NADH-quinone oxidoreductase subunit C (nuoC) in Bordetella pertussis

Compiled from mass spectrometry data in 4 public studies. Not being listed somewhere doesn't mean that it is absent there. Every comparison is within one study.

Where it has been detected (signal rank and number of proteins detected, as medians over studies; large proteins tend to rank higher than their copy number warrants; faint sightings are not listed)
• cultured cells	#490 of 1500 (4 studies, 300 to 540)

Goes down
• iron-depleted vs iron-replete medium, wild type — Bordetella pertussis Tohama I cultured in Steiner-Scholte medium — 2x (n=4)
• iron-depleted vs iron-replete medium, hfq mutant — Bordetella pertussis Tohama I cultured in Steiner-Scholte medium — 3.1x (n=4)